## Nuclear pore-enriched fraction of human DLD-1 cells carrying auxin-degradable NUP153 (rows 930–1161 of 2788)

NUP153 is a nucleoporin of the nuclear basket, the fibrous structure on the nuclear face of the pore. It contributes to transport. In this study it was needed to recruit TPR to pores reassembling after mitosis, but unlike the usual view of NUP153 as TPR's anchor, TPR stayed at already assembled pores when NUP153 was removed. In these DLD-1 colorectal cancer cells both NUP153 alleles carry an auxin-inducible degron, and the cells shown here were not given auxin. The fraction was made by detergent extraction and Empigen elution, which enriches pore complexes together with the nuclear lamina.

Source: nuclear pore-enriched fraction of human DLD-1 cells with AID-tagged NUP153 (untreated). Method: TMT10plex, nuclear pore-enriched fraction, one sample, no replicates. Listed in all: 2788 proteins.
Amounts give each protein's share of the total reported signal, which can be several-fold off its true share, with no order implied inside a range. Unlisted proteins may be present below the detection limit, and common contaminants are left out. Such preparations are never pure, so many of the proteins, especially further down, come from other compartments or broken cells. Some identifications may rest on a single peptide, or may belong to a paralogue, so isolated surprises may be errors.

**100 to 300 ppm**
ANKRD11 (Ankyrin repeat domain-containing protein 11) [Q6UB99]: known location: nucleus; BRD3 (Bromodomain-containing protein 3) [Q15059]: known location: nucleus and chromosome; CASK (Peripheral plasma membrane protein CASK) [O14936]: known location: nucleus and cytoplasm; RPS12 (Small ribosomal subunit protein eS12) [P25398]: known location: cytoplasm and nucleus.

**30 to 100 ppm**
ABCC1 (Multidrug resistance-associated protein 1) [P33527]: known location: cell membrane and basolateral cell membrane; ACAT1 (Acetyl-CoA acetyltransferase, mitochondrial) [P24752]: known location: mitochondrion; AGR2 (Anterior gradient protein 2 homolog) [O95994]: known location: secreted and endoplasmic reticulum; AKAP17A (A-kinase anchor protein 17A) [Q02040]: known location: nucleus; AP3M1 (AP-3 complex subunit mu-1) [Q9Y2T2]: known location: Golgi and cytoplasmic vesicle membrane; APOBEC3B (DNA dC->dU-editing enzyme APOBEC-3B) [Q9UH17]: known location: nucleus; ARHGAP35 (Rho GTPase-activating protein 35) [Q9NRY4]: known location: cytoplasm and cytoskeleton; ARID4A (AT-rich interactive domain-containing protein 4A) [P29374]: known location: nucleus; ARID4B (AT-rich interactive domain-containing protein 4B) [Q4LE39]: known location: nucleus and cytoplasm; ARL6IP4 (ADP-ribosylation factor-like protein 6-interacting protein 4) [Q66PJ3]: known location: nucleus and nucleolus; ATP1A1 (Sodium/potassium-transporting ATPase subunit alpha-1) [P05023]: known location: cell membrane and basolateral cell membrane; ATP5F1B (ATP synthase F(1) complex subunit beta, mitochondrial) [P06576]: known location: mitochondrion; ATP6V1B2 (V-type proton ATPase subunit B, brain isoform) [P21281]: known location: apical cell membrane and melanosome; BBX (HMG box transcription factor BBX) [Q8WY36]: known location: nucleus; BCL7A (B-cell CLL/lymphoma 7 protein family member A) [Q4VC05]; BICRA (BRD4-interacting chromatin-remodeling complex-associated protein) [Q9NZM4]: known location: nucleus; BOP1 (Ribosome biogenesis protein BOP1) [Q14137]: known location: nucleus and nucleolus; BRD7 (Bromodomain-containing protein 7) [Q9NPI1]: known location: nucleus and chromosome; BRD9 (Bromodomain-containing protein 9) [Q9H8M2]: known location: nucleus; BRMS1L (Breast cancer metastasis-suppressor 1-like protein) [Q5PSV4]: known location: nucleus; BTAF1 (TATA-binding protein-associated factor 172) [O14981]: known location: nucleus; CAAP1 (Caspase activity and apoptosis inhibitor 1) [Q9H8G2].
CALCOCO2 (Calcium-binding and coiled-coil domain-containing protein 2) [Q13137]: known location: cytoplasm and perinuclear region; CANX (Calnexin) [P27824]: known location: endoplasmic reticulum and mitochondrion; CBX2 (Chromobox protein homolog 2) [Q14781]: known location: nucleus and chromosome; CCN1 (CCN family member 1) [O00622]: known location: secreted; CCNK (Cyclin-K) [O75909]: known location: nucleus; CCT3 (T-complex protein 1 subunit gamma) [P49368]: known location: cytoplasm; CCT4 (T-complex protein 1 subunit delta) [P50991]: known location: cytoplasm and melanosome; CCT8 (T-complex protein 1 subunit theta) [P50990]: known location: cytoplasm and cytoskeleton; CDK1 (Cyclin-dependent kinase 1) [P06493]: known location: nucleus and cytoplasm; CDK5RAP2 (CDK5 regulatory subunit-associated protein 2) [Q96SN8]: known location: cytoplasm and cytoskeleton; CEMIP (Cell migration-inducing and hyaluronan-binding protein) [Q8WUJ3]: known location: nucleus and cytoplasm; CENPB (Major centromere autoantigen B) [P07199]: known location: nucleus and chromosome; CEP131 (Centrosomal protein of 131 kDa) [Q9UPN4]: known location: cytoplasm and cytoskeleton; CHAF1B (Chromatin assembly factor 1 subunit B) [Q13112]: known location: nucleus and cytoplasm; CLP1 (Polyribonucleotide 5'-hydroxyl-kinase Clp1) [Q92989]: known location: nucleus; COBL (Protein cordon-bleu) [O75128]: known location: cell membrane and cytoplasm; COPA (Coatomer subunit alpha) [P53621]: known location: cytoplasm and Golgi; CPSF3 (Cleavage and polyadenylation specificity factor subunit 3) [Q9UKF6]: known location: nucleus; CUL1 (Cullin-1) [Q13616]; CUL3 (Cullin-3) [Q13618]: known location: nucleus and Golgi; CUL4B (Cullin-4B) [Q13620]: known location: cytoplasm and nucleus; CUSTOS (Protein CUSTOS) [Q96C57]: known location: nucleus.
CXXC1 (CXXC-type zinc finger protein 1) [Q9P0U4]: known location: nucleus; DCAF13 (DDB1- and CUL4-associated factor 13) [Q9NV06]: known location: nucleus and nucleolus; DDOST (Dolichyl-diphosphooligosaccharide--protein glycosyltransferase 48 kDa subunit) [P39656]: known location: endoplasmic reticulum; DDX10 (Probable ATP-dependent RNA helicase DDX10) [Q13206]: known location: cytoplasm and nucleus; DDX42 (ATP-dependent RNA helicase DDX42) [Q86XP3]: known location: cytoplasm and nucleus; DDX54 (ATP-dependent RNA helicase DDX54) [Q8TDD1]: known location: nucleus and nucleolus; DHX16 (Pre-mRNA-splicing factor ATP-dependent RNA helicase DHX16) [O60231]: known location: nucleus and nucleoplasm; DHX36 (ATP-dependent DNA/RNA helicase DHX36) [Q9H2U1]: known location: nucleus and cytoplasm; DNAJA1 (DnaJ homolog subfamily A member 1) [P31689]: known location: membrane and cytoplasm; DOCK8 (Dedicator of cytokinesis protein 8) [Q8NF50]: known location: cytoplasm and cell membrane; DYNC1LI1 (Cytoplasmic dynein 1 light intermediate chain 1) [Q9Y6G9]: known location: cytoplasm and chromosome; EIF3D (Eukaryotic translation initiation factor 3 subunit D) [O15371]: known location: cytoplasm; EIF3H (Eukaryotic translation initiation factor 3 subunit H) [O15372]: known location: cytoplasm; EIF3I (Eukaryotic translation initiation factor 3 subunit I) [Q13347]: known location: cytoplasm; EIF4B (Eukaryotic translation initiation factor 4B) [P23588]; EML3 (Echinoderm microtubule-associated protein-like 3) [Q32P44]: known location: cytoplasm and cytoskeleton; ERH (Enhancer of rudimentary homolog) [P84090]: known location: nucleus; ERLIN2 (Erlin-2) [O94905]: known location: endoplasmic reticulum; EXOSC1 (Exosome complex component CSL4) [Q9Y3B2]: known location: nucleus and nucleolus; EXOSC2 (Exosome complex component RRP4) [Q13868]: known location: cytoplasm and nucleus; EXOSC3 (Exosome complex component RRP40) [Q9NQT5]: known location: cytoplasm and nucleus; EXOSC5 (Exosome complex component RRP46) [Q9NQT4]: known location: nucleus and nucleolus.
EXOSC9 (Exosome complex component RRP45) [Q06265]: known location: cytoplasm and nucleus; F11R (Junctional adhesion molecule A) [Q9Y624]: known location: cell junction and tight junction; FAM169A (Soluble lamin-associated protein of 75 kDa) [Q9Y6X4]: known location: nucleus; FARSA (Phenylalanine--tRNA ligase alpha subunit) [Q9Y285]: known location: cytoplasm; FMNL2 (Formin-like protein 2) [Q96PY5]: known location: cytoplasm; FNDC3B (Fibronectin type III domain-containing protein 3B) [Q53EP0]: known location: membrane; FTSJ3 (pre-rRNA 2'-O-ribose RNA methyltransferase FTSJ3) [Q8IY81]: known location: nucleus and nucleolus; G3BP1 (Ras GTPase-activating protein-binding protein 1) [Q13283]: known location: cytoplasm and cytosol; GANAB (Neutral alpha-glucosidase AB) [Q14697]: known location: endoplasmic reticulum and Golgi; H1-5 (Histone H1.5) [P16401]: known location: nucleus and chromosome; HACL1 (2-hydroxyacyl-CoA lyase 1) [Q9UJ83]: known location: peroxisome; HADHA (Trifunctional enzyme subunit alpha, mitochondrial) [P40939]: known location: mitochondrion; HADHB (Trifunctional enzyme subunit beta, mitochondrial) [P55084]: known location: mitochondrion and endoplasmic reticulum; HBS1L (HBS1-like protein) [Q9Y450]: known location: cytoplasm; HDLBP (Vigilin) [Q00341]: known location: cytoplasm and nucleus; HMGXB4 (HMG domain-containing protein 4) [Q9UGU5]: known location: nucleus; HNRNPH3 (Heterogeneous nuclear ribonucleoprotein H3) [P31942]: known location: nucleus; HNRNPUL2 (Heterogeneous nuclear ribonucleoprotein U-like protein 2) [Q1KMD3]: known location: nucleus; HPF1 (Histone PARylation factor 1) [Q9NWY4]: known location: chromosome and nucleus; HSDL2 (Hydroxysteroid dehydrogenase-like protein 2) [Q6YN16]: known location: peroxisome and mitochondrion; HSPA4 (Heat shock 70 kDa protein 4) [P34932]: known location: cytoplasm; HSPH1 (Heat shock protein 105 kDa) [Q92598]: known location: cytoplasm.
INTS3 (Integrator complex subunit 3) [Q68E01]: known location: nucleus and cytoplasm; ISOC1 (Isochorismatase domain-containing protein 1) [Q96CN7]; ITGAV (Integrin alpha-V) [P06756]: known location: cell membrane and cell junction; ITSN2 (Intersectin-2) [Q9NZM3]: known location: cytoplasm; JUNB (Transcription factor JunB) [P17275]: known location: nucleus; KLHDC4 (Kelch domain-containing protein 4) [Q8TBB5]; KMT2A (Histone-lysine N-methyltransferase 2A) [Q03164]: known location: nucleus; KMT2D (Histone-lysine N-methyltransferase 2D) [O14686]: known location: nucleus; KNOP1 (Lysine-rich nucleolar protein 1) [Q1ED39]: known location: nucleus and nucleolus; KPNB1 (Importin subunit beta-1) [Q14974]: known location: cytoplasm and nucleus; LAMA3 (Laminin subunit alpha-3) [Q16787]: known location: secreted and extracellular space; LAMB3 (Laminin subunit beta-3) [Q13751]: known location: secreted and extracellular space; LAMC2 (Laminin subunit gamma-2) [Q13753]: known location: secreted and extracellular space; LARP1 (La-related protein 1) [Q6PKG0]: known location: cytoplasm and cytoplasmic granule; LARS1 (Leucine--tRNA ligase, cytoplasmic) [Q9P2J5]: known location: cytoplasm; LDHB (L-lactate dehydrogenase B chain) [P07195]: known location: cytoplasm and mitochondrion; LEO1 (RNA polymerase-associated protein LEO1) [Q8WVC0]: known location: nucleus; LIN7C (Protein lin-7 homolog C) [Q9NUP9]: known location: cell membrane and basolateral cell membrane; LRRC47 (Leucine-rich repeat-containing protein 47) [Q8N1G4]; LZTS2 (Leucine zipper putative tumor suppressor 2) [Q9BRK4]: known location: cytoplasm and cytoskeleton; MAGT1 (Dolichyl-diphosphooligosaccharide--protein glycosyltransferase subunit MAGT1) [Q9H0U3]: known location: cell membrane and endoplasmic reticulum; MAK16 (Protein MAK16 homolog) [Q9BXY0]: known location: nucleus and nucleolus.
MDC1 (Mediator of DNA damage checkpoint protein 1) [Q14676]: known location: nucleus and chromosome; MDN1 (Midasin) [Q9NU22]: known location: nucleus and nucleolus; MEAF6 (Chromatin modification-related protein MEAF6) [Q9HAF1]: known location: nucleus and nucleolus; MED15 (Mediator of RNA polymerase II transcription subunit 15) [Q96RN5]: known location: cytoplasm and nucleus; MED25 (Mediator of RNA polymerase II transcription subunit 25) [Q71SY5]: known location: nucleus; MGA (MAX gene-associated protein) [Q8IWI9]: known location: nucleus; MPG (DNA-3-methyladenine glycosylase) [P29372]: known location: cytoplasm and mitochondrion; MSH3 (DNA mismatch repair protein Msh3) [P20585]; MTA3 (Metastasis-associated protein MTA3) [Q9BTC8]: known location: nucleus and cytoplasm; MTUS1 (Microtubule-associated tumor suppressor 1) [Q9ULD2]: known location: mitochondrion and Golgi; NCKAP1 (Nck-associated protein 1) [Q9Y2A7]: known location: cell membrane and cell projection; NDC1 (Nucleoporin NDC1) [Q9BTX1]: known location: nucleus and nuclear pore complex; NFIC (Nuclear factor 1 C-type) [P08651]: known location: nucleus; NFXL1 (NF-X1-type zinc finger protein NFXL1) [Q6ZNB6]: known location: membrane; NKTR (NK-tumor recognition protein) [P30414]: known location: cell membrane; NSMCE4A (Non-structural maintenance of chromosomes element 4 homolog A) [Q9NXX6]: known location: nucleus and chromosome; NUMB (Protein numb homolog) [P49757]: known location: cell membrane and endosome membrane; NUP85 (Nuclear pore complex protein Nup85) [Q9BW27]: known location: nucleus and nuclear pore complex; OLA1 (Obg-like ATPase 1) [Q9NTK5]: known location: cytoplasm and nucleus; ORC3 (Origin recognition complex subunit 3) [Q9UBD5]: known location: nucleus and chromosome; PAICS (Bifunctional phosphoribosylaminoimidazole carboxylase/phosphoribosylaminoimidazole succinocarboxamide synthetase) [P22234]; PCM1 (Pericentriolar material 1 protein) [Q15154]: known location: cytoplasm and cytoskeleton.
PDAP1 (28 kDa heat- and acid-stable phosphoprotein) [Q13442]; PDE4DIP (Myomegalin) [Q5VU43]: known location: Golgi and cytoplasm; PDIA5 (Protein disulfide-isomerase A5) [Q14554]: known location: endoplasmic reticulum; PGK1 (Phosphoglycerate kinase 1) [P00558]: known location: cytoplasm and cytosol; PHC2 (Polyhomeotic-like protein 2) [Q8IXK0]: known location: nucleus; PHC3 (Polyhomeotic-like protein 3) [Q8NDX5]: known location: nucleus; PHGDH (D-3-phosphoglycerate dehydrogenase) [O43175]; PIK3C2A (Phosphatidylinositol 4-phosphate 3-kinase C2 domain-containing subunit alpha) [O00443]: known location: cell membrane and cytoplasmic vesicle; PLK1 (Serine/threonine-protein kinase PLK1) [P53350]: known location: nucleus and chromosome; PLOD1 (Procollagen-lysine,2-oxoglutarate 5-dioxygenase 1) [Q02809]: known location: rough endoplasmic reticulum membrane; PNISR (Arginine/serine-rich protein PNISR) [Q8TF01]: known location: nucleus; PODXL (Podocalyxin) [O00592]: known location: apical cell membrane and cell projection; POGLUT1 (Protein O-glucosyltransferase 1) [Q8NBL1]: known location: endoplasmic reticulum; POLDIP3 (Polymerase delta-interacting protein 3) [Q9BY77]: known location: nucleus and cytoplasm; POLR1C (DNA-directed RNA polymerases I and III subunit RPAC1) [O15160]: known location: nucleus and nucleolus; POLR1F (DNA-directed RNA polymerase I subunit RPA43) [Q3B726]: known location: nucleus and nucleolus; POLR2B (DNA-directed RNA polymerase II subunit RPB2) [P30876]: known location: nucleus; PPIE (Peptidyl-prolyl cis-trans isomerase E) [Q9UNP9]: known location: nucleus; PPP1R21 (Protein phosphatase 1 regulatory subunit 21) [Q6ZMI0]: known location: early endosome; PPWD1 (Peptidylprolyl isomerase domain and WD repeat-containing protein 1) [Q96BP3]: known location: nucleus; PRC1 (Protein regulator of cytokinesis 1) [O43663]: known location: nucleus and cytoplasm; PRPF31 (U4/U6 small nuclear ribonucleoprotein Prp31) [Q8WWY3]: known location: nucleus and cajal body.
PRPF38A (Pre-mRNA-splicing factor 38A) [Q8NAV1]: known location: nucleus; PRRC2A (Protein PRRC2A) [P48634]: known location: cytoplasm and nucleus; PTPN2 (Tyrosine-protein phosphatase non-receptor type 2) [P17706]: known location: endoplasmic reticulum and nucleus; RAC1 (Ras-related C3 botulinum toxin substrate 1) [P63000]: known location: cell membrane and melanosome; RBM19 (Probable RNA-binding protein 19) [Q9Y4C8]: known location: nucleus and nucleolus; RBM6 (RNA-binding protein 6) [P78332]: known location: nucleus; RNF2 (E3 ubiquitin-protein ligase RING2) [Q99496]: known location: nucleus and cytoplasm; RNGTT (mRNA-capping enzyme) [O60942]: known location: nucleus; RPL14 (Large ribosomal subunit protein eL14) [P50914]: known location: cytoplasm; RPS14 (Small ribosomal subunit protein uS11) [P62263]: known location: cytoplasm and nucleus; RPS15 (Small ribosomal subunit protein uS19) [P62841]: known location: cytoplasm; RPS23 (Small ribosomal subunit protein uS12) [P62266]: known location: cytoplasm and cytosol; RPS27 (Small ribosomal subunit protein eS27) [P42677]: known location: cytoplasm and nucleus; RPS8 (Small ribosomal subunit protein eS8) [P62241]: known location: cytoplasm and membrane; RRP12 (RRP12-like protein) [Q5JTH9]: known location: nucleus and nucleolus; RYBP (RING1 and YY1-binding protein) [Q8N488]: known location: nucleus and cytoplasm; SCAF11 (Protein SCAF11) [Q99590]: known location: nucleus; SEC24C (Protein transport protein Sec24C) [P53992]: known location: cytoplasmic vesicle and copii-coated vesicle membrane; SENP1 (Sentrin-specific protease 1) [Q9P0U3]: known location: nucleus and cytoplasm; SETD2 (Histone-lysine N-methyltransferase SETD2) [Q9BYW2]: known location: nucleus and chromosome; SETX (Probable helicase senataxin) [Q7Z333]: known location: nucleus and nucleoplasm; SHMT2 (Serine hydroxymethyltransferase, mitochondrial) [P34897]: known location: mitochondrion and cytoplasm.
SLC25A3 (Solute carrier family 25 member 3) [Q00325]: known location: mitochondrion; SLC25A6 (ADP/ATP translocase 3) [P12236]: known location: mitochondrion and membrane; SLC2A1 (Solute carrier family 2, facilitated glucose transporter member 1) [P11166]: known location: cell membrane and melanosome; SMARCD2 (SWI/SNF-related matrix-associated actin-dependent regulator of chromatin subfamily D member 2) [Q92925]: known location: nucleus; SMPDL3B (Acid sphingomyelinase-like phosphodiesterase 3b) [Q92485]: known location: secreted and cell membrane; SNRNP27 (U4/U6.U5 small nuclear ribonucleoprotein 27 kDa protein) [Q8WVK2]: known location: nucleus; SNRPB2 (U2 small nuclear ribonucleoprotein B'') [P08579]: known location: nucleus; SNU13 (NHP2-like protein 1) [P55769]: known location: nucleus and nucleolus; SPATS2L (SPATS2-like protein) [Q9NUQ6]: known location: cytoplasm and nucleus; SPOUT1 (28S rRNA (uridine-N(3))-methyltransferase) [Q5T280]: known location: cytoplasm and cytoskeleton; SPTY2D1 (Protein SPT2 homolog) [Q68D10]: known location: nucleus and nucleolus; SRSF5 (Serine/arginine-rich splicing factor 5) [Q13243]: known location: nucleus; SUMO2 (Small ubiquitin-related modifier 2) [P61956]: known location: nucleus and pml body; SYNE2 (Nesprin-2) [Q8WXH0]: known location: nucleus and sarcoplasmic reticulum membrane; SYTL2 (Synaptotagmin-like protein 2) [Q9HCH5]: known location: cytoplasm and cell membrane; TACSTD2 (Tumor-associated calcium signal transducer 2) [P09758]: known location: membrane; TAF2 (Transcription initiation factor TFIID subunit 2) [Q6P1X5]: known location: nucleus; TAX1BP1 (Tax1-binding protein 1) [Q86VP1]: known location: cytoplasm and mitochondrion; TBL2 (Transducin beta-like protein 2) [Q9Y4P3]; TLK1 (Serine/threonine-protein kinase tousled-like 1) [Q9UKI8]: known location: nucleus; TLN1 (Talin-1) [Q9Y490]: known location: cell projection and ruffle membrane; TMEM43 (Transmembrane protein 43) [Q9BTV4]: known location: endoplasmic reticulum and nucleus.
TNS3 (Tensin-3) [Q68CZ2]: known location: cell junction and focal adhesion; TOR1AIP1 (Torsin-1A-interacting protein 1) [Q5JTV8]: known location: nucleus; TRAF4 (TNF receptor-associated factor 4) [Q9BUZ4]: known location: cytoplasm and nucleus; TRIM2 (Tripartite motif-containing protein 2) [Q9C040]: known location: cytoplasm; TRIP12 (E3 ubiquitin-protein ligase TRIP12) [Q14669]: known location: nucleus and nucleoplasm; TUBB6 (Tubulin beta-6 chain) [Q9BUF5]: known location: cytoplasm and cytoskeleton; TUFM (Elongation factor Tu, mitochondrial) [P49411]: known location: mitochondrion; UBN2 (Ubinuclein-2) [Q6ZU65]; UCHL5 (Ubiquitin carboxyl-terminal hydrolase isozyme L5) [Q9Y5K5]: known location: cytoplasm and nucleus; UGP2 (UTP--glucose-1-phosphate uridylyltransferase) [Q16851]: known location: cytoplasm; UPF1 (Regulator of nonsense transcripts 1) [Q92900]: known location: cytoplasm and p-body; URB1 (Nucleolar pre-ribosomal-associated protein 1) [O60287]: known location: nucleus and nucleolus; USP36 (Ubiquitin carboxyl-terminal hydrolase 36) [Q9P275]: known location: nucleus and nucleolus; UTRN (Utrophin) [P46939]: known location: postsynaptic cell membrane and cytoplasm; UTY (Histone demethylase UTY) [O14607]: known location: nucleus; VARS1 (Valine--tRNA ligase) [P26640]; VDAC3 (Non-selective voltage-gated ion channel VDAC3) [Q9Y277]: known location: mitochondrion and membrane; VPS72 (Vacuolar protein sorting-associated protein 72 homolog) [Q15906]: known location: nucleus; WASF2 (Actin-binding protein WASF2) [Q9Y6W5]: known location: cytoplasm and cytoskeleton; WDR48 (WD repeat-containing protein 48) [Q8TAF3]: known location: nucleus and cytoplasm; WIZ (Protein Wiz) [O95785]: known location: nucleus; YBX1 (Y-box-binding protein 1) [P67809]: known location: cytoplasm and nucleus.
YEATS2 (YEATS domain-containing protein 2) [Q9ULM3]: known location: nucleus; YTHDF2 (YTH domain-containing family protein 2) [Q9Y5A9]: known location: cytoplasm and cytosol; ZC3H18 (Zinc finger CCCH domain-containing protein 18) [Q86VM9]: known location: nucleus; ZCCHC9 (Zinc finger CCHC domain-containing protein 9) [Q8N567]: known location: nucleus and nucleolus; ZDHHC5 (Palmitoyltransferase ZDHHC5) [Q9C0B5]: known location: cell membrane and synapse; ZFC3H1 (Zinc finger C3H1 domain-containing protein) [O60293]: known location: nucleus; ZHX2 (Zinc fingers and homeoboxes protein 2) [Q9Y6X8]: known location: nucleus; ZNF217 (Zinc finger protein 217) [O75362]: known location: nucleus.